Phosphomannomutase (PMM1) in Gallus gallus

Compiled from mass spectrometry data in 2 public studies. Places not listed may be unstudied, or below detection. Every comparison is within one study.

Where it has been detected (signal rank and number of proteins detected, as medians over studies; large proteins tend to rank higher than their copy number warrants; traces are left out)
midbrain [no. 2900 of 5800 (1 study)]

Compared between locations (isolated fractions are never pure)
migrasomes (collagen) vs cell body [Gallus gallus embryo cells]: 1.7× lower (n=3)
migrasomes (trypsin) vs cell body [Gallus gallus embryo cells]: 1.6× lower (n=2)